# ARL1 (ADP ribosylation factor like GTPase 1) in Chlorocebus sabaeus

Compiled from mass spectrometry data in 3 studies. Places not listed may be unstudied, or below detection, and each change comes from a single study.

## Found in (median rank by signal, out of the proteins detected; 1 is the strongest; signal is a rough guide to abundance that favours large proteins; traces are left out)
COS-7 cells	no. 1300 of 7900 (1 study)
Vero E6 cells	no. 2800 of 6100 (1 study)
Vero E6 cells (Chlorocebus sabaeus with Severe acute respiratory syndrome coronavirus 2)	no. 2800 of 5300 (2 studies, 2700 to 2800)